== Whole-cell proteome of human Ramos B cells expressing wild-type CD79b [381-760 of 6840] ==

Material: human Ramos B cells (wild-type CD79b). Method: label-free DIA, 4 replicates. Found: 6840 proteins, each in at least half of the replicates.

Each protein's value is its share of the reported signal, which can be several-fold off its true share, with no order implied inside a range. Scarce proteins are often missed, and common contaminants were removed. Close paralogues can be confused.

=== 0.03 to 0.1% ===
gene	protein_id	protein_name
AARS1	P49588	Alanine--tRNA ligase, cytoplasmic
ABCE1	P61221	ATP-binding cassette sub-family E member 1
ABRACL	Q9P1F3	Costars family protein ABRACL
AHSA1	O95433	Activator of 90 kDa heat shock protein ATPase homolog 1
AIMP1	Q12904	Aminoacyl tRNA synthase complex-interacting multifunctional protein 1
AIP	O00170	AH receptor-interacting protein
AP1B1	Q10567	AP-1 complex subunit beta-1
APEX1	P27695	DNA repair nuclease/redox regulator APEX1
ARPC3	O15145	Actin-related protein 2/3 complex subunit 3
ATP1B3	P54709	Sodium/potassium-transporting ATPase subunit beta-3
ATP6V1A	P38606	V-type proton ATPase catalytic subunit A
ATXN2L	Q8WWM7	Ataxin-2-like protein
B2M	P61769	Beta-2-microglobulin
BCAS2	O75934	Pre-mRNA-splicing factor SPF27
BLOC1S3	Q6QNY0	Biogenesis of lysosome-related organelles complex 1 subunit 3
BPNT1	O95861	3'(2'),5'-bisphosphate nucleotidase 1
CAND1	Q86VP6	Cullin-associated NEDD8-dissociated protein 1
CAPRIN1	Q14444	Caprin-1
CAPZA1	P52907	F-actin-capping protein subunit alpha-1
CAT	P04040	Catalase
CCDC124	Q96CT7	Coiled-coil domain-containing protein 124
CDC37	Q16543	Hsp90 co-chaperone Cdc37
CHCHD3	Q9NX63	MICOS complex subunit MIC19
COPA	P53621	Coatomer subunit alpha
COPS2	P61201	COP9 signalosome complex subunit 2
COPS6	Q7L5N1	COP9 signalosome complex subunit 6
COX5A	P20674	Cytochrome c oxidase subunit 5A, mitochondrial
CPSF4	O95639	Cleavage and polyadenylation specificity factor subunit 4
CRKL	P46109	Crk-like protein
CSE1L	P55060	Exportin-2
CSTB	P04080	Cystatin-B
CTPS1	P17812	CTP synthase 1
CYCS	P99999	Cytochrome c
DBI	P07108	Acyl-CoA-binding protein
DDOST	P39656	Dolichyl-diphosphooligosaccharide--protein glycosyltransferase 48 kDa subunit
DDT	P30046	D-dopachrome decarboxylase
DDX19A	Q9NUU7	ATP-dependent RNA helicase DDX19A
DDX5	P17844	Probable ATP-dependent RNA helicase DDX5
DNAJA1	P31689	DnaJ homolog subfamily A member 1
DNAJC7	Q99615	DnaJ homolog subfamily C member 7
DYNLL1	P63167	Dynein light chain 1, cytoplasmic
EDF1	O60869	Endothelial differentiation-related factor 1
EIF2S1	P05198	Eukaryotic translation initiation factor 2 subunit 1
EIF2S2	P20042	Eukaryotic translation initiation factor 2 subunit 2
EIF2S3	P41091	Eukaryotic translation initiation factor 2 subunit 3
EIF3C	Q99613	Eukaryotic translation initiation factor 3 subunit C
EIF3E	P60228	Eukaryotic translation initiation factor 3 subunit E
EIF3G	O75821	Eukaryotic translation initiation factor 3 subunit G
EIF3J	O75822	Eukaryotic translation initiation factor 3 subunit J
EIF3K	Q9UBQ5	Eukaryotic translation initiation factor 3 subunit K
EIF3L	Q9Y262	Eukaryotic translation initiation factor 3 subunit L
EIF4A2	Q14240	Eukaryotic initiation factor 4A-II
EIF4E	P06730	Eukaryotic translation initiation factor 4E
EIF6	P56537	Eukaryotic translation initiation factor 6
ELAVL1	Q15717	ELAV-like protein 1
ELOC	Q15369	Elongin-C
ESD	P10768	S-formylglutathione hydrolase
ETF1	P62495	Eukaryotic peptide chain release factor subunit 1
FKBP3	Q00688	Peptidyl-prolyl cis-trans isomerase FKBP3
FKBP8	Q14318	Peptidyl-prolyl cis-trans isomerase FKBP8
FMNL1	O95466	Formin-like protein 1
FNBP1	Q96RU3	Formin-binding protein 1
FUS	P35637	RNA-binding protein FUS
GFPT1	Q06210	Glutamine--fructose-6-phosphate aminotransferase [isomerizing] 1
GLO1	Q04760	Lactoylglutathione lyase
GLRX3	O76003	Glutaredoxin-3
GMPS	P49915	GMP synthase [glutamine-hydrolyzing]
GOT1	P17174	Aspartate aminotransferase, cytoplasmic
GRHPR	Q9UBQ7	Glyoxylate reductase/hydroxypyruvate reductase
GRPEL1	Q9HAV7	GrpE protein homolog 1, mitochondrial
GSS	P48637	Glutathione synthetase
GTF2I	A0A494C1K3	General transcription factor IIi
GYS1	P13807	Glycogen [starch] synthase, muscle
H0YC42	H0YC42	Tumor protein D52
HAT1	O14929	Histone acetyltransferase type B catalytic subunit
HDAC1	Q13547	Histone deacetylase 1
HDGFL2	Q7Z4V5	Hepatoma-derived growth factor-related protein 2
HLA-C	P10321	HLA class I histocompatibility antigen, C alpha chain
HMGCS1	Q01581	Hydroxymethylglutaryl-CoA synthase, cytoplasmic
HNRNPA2B1	P22626	Heterogeneous nuclear ribonucleoproteins A2/B1
HNRNPA3	P51991	Heterogeneous nuclear ribonucleoprotein A3
HNRNPH1	P31943	Heterogeneous nuclear ribonucleoprotein H
HPRT1	P00492	Hypoxanthine-guanine phosphoribosyltransferase
IARS1	P41252	Isoleucine--tRNA ligase, cytoplasmic
IDH3A	P50213	Isocitrate dehydrogenase [NAD] subunit alpha, mitochondrial
IDH3B	O43837	Isocitrate dehydrogenase [NAD] subunit beta, mitochondrial
IGF2BP1	Q9NZI8	Insulin-like growth factor 2 mRNA-binding protein 1
IMMT	Q16891	MICOS complex subunit MIC60
IPO5	O00410	Importin-5
IVD	P26440	Isovaleryl-CoA dehydrogenase, mitochondrial
JPT1	Q9UK76	Jupiter microtubule associated homolog 1
KARS1	Q15046	Lysine--tRNA ligase
KHDRBS1	Q07666	KH domain-containing, RNA-binding, signal transduction-associated protein 1
LMAN2	Q12907	Vesicular integral-membrane protein VIP36
LRPPRC	P42704	Leucine-rich PPR motif-containing protein, mitochondrial
LTA4H	P09960	Leukotriene A-4 hydrolase
MAP2K1	Q02750	Dual specificity mitogen-activated protein kinase kinase 1
MARS1	P56192	Methionine--tRNA ligase, cytoplasmic
MCM2	P49736	DNA replication licensing factor MCM2
MCM7	P33993	DNA replication licensing factor MCM7
MMS19	Q96T76	MMS19 nucleotide excision repair protein homolog
MTDH	Q86UE4	Protein LYRIC
MZB1	Q8WU39	Marginal zone B- and B1-cell-specific protein
NAA50	Q9GZZ1	N-alpha-acetyltransferase 50
NANS	Q9NR45	N-acetylneuraminate-9-phosphate synthase
NAP1L1	P55209	Nucleosome assembly protein 1-like 1
NARS1	O43776	Asparagine--tRNA ligase, cytoplasmic
NFKBIE	O00221	NF-kappa-B inhibitor epsilon
NHERF1	O14745	Na(+)/H(+) exchange regulatory cofactor NHE-RF1
NONO	Q15233	Non-POU domain-containing octamer-binding protein
NPM3	O75607	Nucleoplasmin-3
NUDCD2	Q8WVJ2	NudC domain-containing protein 2
NUDT5	Q9UKK9	ADP-sugar pyrophosphatase
OLA1	Q9NTK5	Obg-like ATPase 1
PARK7	Q99497	Parkinson disease protein 7
PARL	Q9H300	Presenilin-associated rhomboid-like protein, mitochondrial
PCBP1	Q15365	Poly(rC)-binding protein 1
PCK2	Q16822	Phosphoenolpyruvate carboxykinase [GTP], mitochondrial
PCMT1	P22061	Protein-L-isoaspartate(D-aspartate) O-methyltransferase
PDIA4	P13667	Protein disulfide-isomerase A4
PEX19	P40855	Peroxisomal biogenesis factor 19
PFAS	O15067	Phosphoribosylformylglycinamidine synthase
PFKM	P08237	ATP-dependent 6-phosphofructokinase, muscle type
PLIN3	O60664	Perilipin-3
PNPO	Q9NVS9	Pyridoxine-5'-phosphate oxidase
PPP1CB	P62140	Serine/threonine-protein phosphatase PP1-beta catalytic subunit
PPP5C	P53041	Serine/threonine-protein phosphatase 5
PREB	Q9HCU5	Guanine nucleotide-exchange factor SEC12
PRMT1	Q99873	Protein arginine N-methyltransferase 1
PSMB10	P40306	Proteasome subunit beta type-10
PSMB2	P49721	Proteasome subunit beta type-2
PSMB9	P28065	Proteasome subunit beta type-9
PSMC3	P17980	26S proteasome regulatory subunit 6A
PSMC4	P43686	26S proteasome regulatory subunit 6B
PSMC5	P62195	26S proteasome regulatory subunit 8
PSMD1	Q99460	26S proteasome non-ATPase regulatory subunit 1
PSMD11	O00231	26S proteasome non-ATPase regulatory subunit 11
PSMD12	O00232	26S proteasome non-ATPase regulatory subunit 12
PSMD2	Q13200	26S proteasome non-ATPase regulatory subunit 2
PSMD3	O43242	26S proteasome non-ATPase regulatory subunit 3
RAB10	P61026	Ras-related protein Rab-10
RAB5C	P51148	Ras-related protein Rab-5C
RARS1	P54136	Arginine--tRNA ligase, cytoplasmic
RECQL	P46063	ATP-dependent DNA helicase Q1
REEP5	Q00765	Receptor expression-enhancing protein 5
RFTN1	Q14699	Raftlin
RPL11	P62913	Large ribosomal subunit protein uL5
RPL24	P83731	Large ribosomal subunit protein eL24
RPL31	P62899	Large ribosomal subunit protein eL31
RPL35A	P18077	Large ribosomal subunit protein eL33
RPL37A	P61513	Large ribosomal subunit protein eL43
RPL9	P32969	Large ribosomal subunit protein uL6
RPN1	P04843	Dolichyl-diphosphooligosaccharide--protein glycosyltransferase subunit 1
RRM1	P23921	Ribonucleoside-diphosphate reductase large subunit
RSU1	Q15404	Ras suppressor protein 1
RTN4	Q9NQC3	Reticulon-4
RUVBL2	Q9Y230	RuvB-like 2
SARS1	P49591	Serine--tRNA ligase, cytoplasmic
SF3B1	O75533	Splicing factor 3B subunit 1
SFPQ	P23246	Splicing factor, proline- and glutamine-rich
SFXN1	Q9H9B4	Sideroflexin-1
SH3BGRL3	Q9H299	SH3 domain-binding glutamic acid-rich-like protein 3
SLC16A1	P53985	Monocarboxylate transporter 1
SMC3	Q9UQE7	Structural maintenance of chromosomes protein 3
SPTBN1	Q01082	Spectrin beta chain, non-erythrocytic 1
SRP9	P49458	Signal recognition particle 9 kDa protein
SRSF2	Q01130	Serine/arginine-rich splicing factor 2
SSR4	P51571	Translocon-associated protein subunit delta
ST13	P50502	Hsc70-interacting protein
SUMO1	P63165	Small ubiquitin-related modifier 1
TAGLN2	P37802	Transgelin-2
TAPBP	O15533	Tapasin
TCERG1	O14776	Transcription elongation regulator 1
TCL1A	P56279	T-cell leukemia/lymphoma protein 1A
TEX10	Q9NXF1	Testis-expressed protein 10
TFRC	P02786	Transferrin receptor protein 1
TIMM21	Q9BVV7	Mitochondrial import inner membrane translocase subunit Tim21
TRMT112	Q9UI30	Multifunctional methyltransferase subunit TRM112-like protein
TUBA1C	Q9BQE3	Tubulin alpha-1C chain
UBE2K	P61086	Ubiquitin-conjugating enzyme E2 K
UBE2L3	P68036	Ubiquitin-conjugating enzyme E2 L3
UFC1	Q9Y3C8	Ubiquitin-fold modifier-conjugating enzyme 1
USO1	O60763	General vesicular transport factor p115
VAPA	Q9P0L0	Vesicle-associated membrane protein-associated protein A
VAPB	O95292	Vesicle-associated membrane protein-associated protein B/C
VARS1	P26640	Valine--tRNA ligase
WDR1	O75083	WD repeat-containing protein 1
XPO1	O14980	Exportin-1

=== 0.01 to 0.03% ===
gene	protein_id	protein
AARSD1	Q9BTE6	Alanyl-tRNA editing protein Aarsd1
ACO2	Q99798	Aconitate hydratase, mitochondrial
ACSL4	O60488	Long-chain-fatty-acid--CoA ligase 4
ADAR	P55265	Double-stranded RNA-specific adenosine deaminase
AIMP2	Q13155	Aminoacyl tRNA synthase complex-interacting multifunctional protein 2
AKR1A1	P14550	Aldo-keto reductase family 1 member A1
AKR1B1	P15121	Aldo-keto reductase family 1 member B1
ALAS1	P13196	5-aminolevulinate synthase, non-specific, mitochondrial
ALCAM	Q13740	CD166 antigen
ANKRD44	Q8N8A2	Serine/threonine-protein phosphatase 6 regulatory ankyrin repeat subunit B
ANXA11	P50995	Annexin A11
AP2B1	P63010	AP-2 complex subunit beta
ARCN1	P48444	Coatomer subunit delta
ARPC4	P59998	Actin-related protein 2/3 complex subunit 4
ATAD3A	Q9NVI7	ATPase family AAA domain-containing protein 3A
ATP1A1	P05023	Sodium/potassium-transporting ATPase subunit alpha-1
BCAP31	P51572	B-cell receptor-associated protein 31
BIRC2	Q13490	Baculoviral IAP repeat-containing protein 2
BLVRB	P30043	Flavin reductase (NADPH)
BOLA2B	A0A499FJE1	BolA family member 2B
BTAF1	O14981	TATA-binding protein-associated factor 172
CALU	O43852	Calumenin
CARHSP1	Q9Y2V2	Calcium-regulated heat-stable protein 1
CCDC88A	Q3V6T2	Girdin
CDC42	P60953	Cell division control protein 42 homolog
CDV3	Q9UKY7	Protein CDV3 homolog
CHCHD2P9/CHCHD2	Q5T1J5	Putative coiled-coil-helix-coiled-coil-helix domain-containing protein CHCHD2P9, mitochondrial
CHD4	Q14839	Chromodomain-helicase-DNA-binding protein 4
CKAP4	Q07065	Cytoskeleton-associated protein 4
CLINT1	Q14677	Clathrin interactor 1
CLTA	P09496	Clathrin light chain A
CNN2	Q99439	Calponin-2
COG2	Q14746	Conserved oligomeric Golgi complex subunit 2
COPE	O14579	Coatomer subunit epsilon
COPG1	Q9Y678	Coatomer subunit gamma-1
CORO1C	Q9ULV4	Coronin-1C
CRYBG1	Q9Y4K1	Beta/gamma crystallin domain-containing protein 1
CTSC	P53634	Dipeptidyl peptidase 1
CUL4B	Q13620	Cullin-4B
DCTPP1	Q9H773	dCTP pyrophosphatase 1
DDX6	P26196	Probable ATP-dependent RNA helicase DDX6
DECR1	Q16698	2,4-dienoyl-CoA reductase [(3E)-enoyl-CoA-producing], mitochondrial
DHX30	Q7L2E3	ATP-dependent RNA helicase DHX30
DIAPH1	O60610	Protein diaphanous homolog 1
DIS3	Q9Y2L1	Exosome complex exonuclease RRP44
DPYSL2	Q16555	Dihydropyrimidinase-related protein 2
EEF1B2	P24534	Elongation factor 1-beta
EFTUD2	Q15029	116 kDa U5 small nuclear ribonucleoprotein component
EIF1	P41567	Eukaryotic translation initiation factor 1
EIF2AK2	P19525	Interferon-induced, double-stranded RNA-activated protein kinase
EIF3D	O15371	Eukaryotic translation initiation factor 3 subunit D
EIF3M	Q7L2H7	Eukaryotic translation initiation factor 3 subunit M
EIF5B	O60841	Eukaryotic translation initiation factor 5B
ELF1	P32519	ETS-related transcription factor Elf-1
EPB41L2	A0A994J5B1	Erythrocyte membrane protein band 4.1 like 2
ERP29	P30040	Endoplasmic reticulum resident protein 29
ETFB	P38117	Electron transfer flavoprotein subunit beta
EWSR1	Q01844	RNA-binding protein EWS
FAM162A	Q96A26	Protein FAM162A
FH	P07954	Fumarate hydratase, mitochondrial
FUBP1	Q96AE4	Far upstream element-binding protein 1
GABARAPL2	P60520	Gamma-aminobutyric acid receptor-associated protein-like 2
GDI1	P31150	Rab GDP dissociation inhibitor alpha
GIGYF2	Q6Y7W6	GRB10-interacting GYF protein 2
GNB1	P62873	Guanine nucleotide-binding protein G(I)/G(S)/G(T) subunit beta-1
GOPC	Q9HD26	Golgi-associated PDZ and coiled-coil motif-containing protein
GSR	P00390	Glutathione reductase, mitochondrial
H1-5	P16401	Histone H1.5
H2BC18	Q5QNW6	Histone H2B type 2-F
H3-3B	K7ES00	H3.3 histone B
HADH	Q16836	Hydroxyacyl-coenzyme A dehydrogenase, mitochondrial
HADHA	P40939	Trifunctional enzyme subunit alpha, mitochondrial
HADHB	P55084	Trifunctional enzyme subunit beta, mitochondrial
HDGF	P51858	Hepatoma-derived growth factor
HGS	O14964	Hepatocyte growth factor-regulated tyrosine kinase substrate
HNRNPAB	D6R9P3	Heterogeneous nuclear ribonucleoprotein A/B
HNRNPL	A0A3B3ITJ4	Heterogeneous nuclear ribonucleoprotein L
HSPH1	Q92598	Heat shock protein 105 kDa
HUWE1	Q7Z6Z7	E3 ubiquitin-protein ligase HUWE1
IDE	P14735	Insulin-degrading enzyme
IKBKB	O14920	Inhibitor of nuclear factor kappa-B kinase subunit beta
IMPDH	A0A994J749	Inosine-5'-monophosphate dehydrogenase
IQGAP1	P46940	Ras GTPase-activating-like protein IQGAP1
ISG15	P05161	Ubiquitin-like protein ISG15
KPNA2	P52292	Importin subunit alpha-1
LAP3	P28838	Cytosol aminopeptidase
LARS1	Q9P2J5	Leucine--tRNA ligase, cytoplasmic
LARS2	Q15031	Leucine--tRNA ligase, mitochondrial
LRRC59	Q96AG4	Leucine-rich repeat-containing protein 59
LUC7L2	Q9Y383	Putative RNA-binding protein Luc7-like 2
MAN1A2	O60476	Mannosyl-oligosaccharide 1,2-alpha-mannosidase IB
MANF	P55145	Mesencephalic astrocyte-derived neurotrophic factor
MCM3	P25205	DNA replication licensing factor MCM3
MCM4	P33991	DNA replication licensing factor MCM4
MCM6	Q14566	DNA replication licensing factor MCM6
MEPCE	Q7L2J0	7SK snRNA methylphosphate capping enzyme
MRTFA	A0A499FIJ6	Myocardin related transcription factor A
MTMR1	Q13613	Phosphatidylinositol-3-phosphate phosphatase MTMR1
MYL12B/MYL12A	O14950	Myosin regulatory light chain 12B
NDUFA8	P51970	NADH dehydrogenase [ubiquinone] 1 alpha subcomplex subunit 8
NDUFAB1	O14561	Acyl carrier protein, mitochondrial
NDUFS2	O75306	NADH dehydrogenase [ubiquinone] iron-sulfur protein 2, mitochondrial
NDUFV1	P49821	NADH dehydrogenase [ubiquinone] flavoprotein 1, mitochondrial
NEDD8-MDP1	E9PL57	NEDD8-MDP1 readthrough
NOP53	Q9NZM5	Ribosome biogenesis protein NOP53
NPEPPS	P55786	Puromycin-sensitive aminopeptidase
NSFL1C	Q9UNZ2	NSFL1 cofactor p47
NUDT21	O43809	Cleavage and polyadenylation specificity factor subunit 5
NUP155	O75694	Nuclear pore complex protein Nup155
OTUB1	Q96FW1	Ubiquitin thioesterase OTUB1
PAK2	Q13177	Serine/threonine-protein kinase PAK 2
PAPSS1	O43252	Bifunctional 3'-phosphoadenosine 5'-phosphosulfate synthase 1
PDAP1	Q13442	28 kDa heat- and acid-stable phosphoprotein
PDCD6IP	Q8WUM4	Programmed cell death 6-interacting protein
PFKP	Q01813	ATP-dependent 6-phosphofructokinase, platelet type
PGM1	P36871	Phosphoglucomutase-1
PITPNB	P48739	Phosphatidylinositol transfer protein beta isoform
PLCG2	P16885	1-phosphatidylinositol 4,5-bisphosphate phosphodiesterase gamma-2
PLK1	P53350	Serine/threonine-protein kinase PLK1
PPAT	Q06203	Amidophosphoribosyltransferase
PPID	Q08752	Peptidyl-prolyl cis-trans isomerase D
PPM1G	O15355	Protein phosphatase 1G
PPP1CA	P62136	Serine/threonine-protein phosphatase PP1-alpha catalytic subunit
PRKACA	P17612	cAMP-dependent protein kinase catalytic subunit alpha
PRKCSH	P14314	Glucosidase 2 subunit beta
PRMT5	O14744	Protein arginine N-methyltransferase 5
PRPS1	P60891	Ribose-phosphate pyrophosphokinase 1
PRRC2C	E7EPN9	Proline rich coiled-coil 2C
PSMB7	Q99436	Proteasome subunit beta type-7
PSMC1	P62191	26S proteasome regulatory subunit 4
PSMC2	P35998	26S proteasome regulatory subunit 7
PSMD14	O00487	26S proteasome non-ATPase regulatory subunit 14
PTPRC	P08575	Receptor-type tyrosine-protein phosphatase C
QARS1	P47897	Glutamine--tRNA ligase
RAB14	P61106	Ras-related protein Rab-14
RAB1A	P62820	Ras-related protein Rab-1A
RAB3GAP2	Q9H2M9	Rab3 GTPase-activating protein non-catalytic subunit
RAB7A	P51149	Ras-related protein Rab-7a
RAB8A	P61006	Ras-related protein Rab-8A
RAD51	Q06609	DNA repair protein RAD51 homolog 1
RAP1A	P62834	Ras-related protein Rap-1A
RBM8A	Q9Y5S9	RNA-binding protein 8A
RFC1	P35251	Replication factor C subunit 1
ROCK2	O75116	Rho-associated protein kinase 2
RPA2	P15927	Replication protein A 32 kDa subunit
RPN2	P04844	Dolichyl-diphosphooligosaccharide--protein glycosyltransferase subunit 2
RTCB	Q9Y3I0	RNA-splicing ligase RtcB homolog
RTN3	O95197	Reticulon-3
RUVBL1	Q9Y265	RuvB-like 1
SCP2	P22307	Sterol carrier protein 2
SEPTIN2	Q15019	Septin-2
SEPTIN6	Q14141	Septin-6
SEPTIN9	Q9UHD8	Septin-9
SF3B3	Q15393	Splicing factor 3B subunit 3
SLC4A7	E9PFN4	Anion exchange protein
SLIRP	Q9GZT3	SRA stem-loop-interacting RNA-binding protein, mitochondrial
SMAP	O00193	Small acidic protein
SMC2	O95347	Structural maintenance of chromosomes protein 2
SNU13	P55769	NHP2-like protein 1
SNX2	O60749	Sorting nexin-2
SOD2	P04179	Superoxide dismutase [Mn], mitochondrial
SPCS1	A0A5F9YFS9	Signal peptidase complex subunit 1
SRM	P19623	Spermidine synthase
SRP14	P37108	Signal recognition particle 14 kDa protein
SRSF1	Q07955	Serine/arginine-rich splicing factor 1
SRSF7	Q16629	Serine/arginine-rich splicing factor 7
STK10	O94804	Serine/threonine-protein kinase 10
SUMO2	P61956	Small ubiquitin-related modifier 2
TECR	Q9NZ01	Very-long-chain enoyl-CoA reductase
TFAM	Q00059	Transcription factor A, mitochondrial
TLN1	Q9Y490	Talin-1
TMC6	Q7Z403	Transmembrane channel-like protein 6
TMED10	P49755	Transmembrane emp24 domain-containing protein 10
TOP1	P11387	DNA topoisomerase 1
TPP2	P29144	Tripeptidyl-peptidase 2
TPR	P12270	Nucleoprotein TPR
TXNDC17	Q9BRA2	Thioredoxin domain-containing protein 17
TXNDC5	Q8NBS9	Thioredoxin domain-containing protein 5
UBE2L6	O14933	Ubiquitin/ISG15-conjugating enzyme E2 L6
UBE2O	Q9C0C9	(E3-independent) E2 ubiquitin-conjugating enzyme
UBE2V2	Q15819	Ubiquitin-conjugating enzyme E2 variant 2
UCHL3	P15374	Ubiquitin carboxyl-terminal hydrolase isozyme L3
UGP2	Q16851	UTP--glucose-1-phosphate uridylyltransferase
UHRF1	A0A087WVR3	E3 ubiquitin-protein ligase UHRF
UQCRB	P14927	Cytochrome b-c1 complex subunit 7
UQCRQ	O14949	Cytochrome b-c1 complex subunit 8
USP14	P54578	Ubiquitin carboxyl-terminal hydrolase 14
USP7	Q93009	Ubiquitin carboxyl-terminal hydrolase 7
VAMP8	Q9BV40	Vesicle-associated membrane protein 8
VTA1	Q9NP79	Vacuolar protein sorting-associated protein VTA1 homolog
ZC3H4	Q9UPT8	Zinc finger CCCH domain-containing protein 4
ZFR	Q96KR1	Zinc finger RNA-binding protein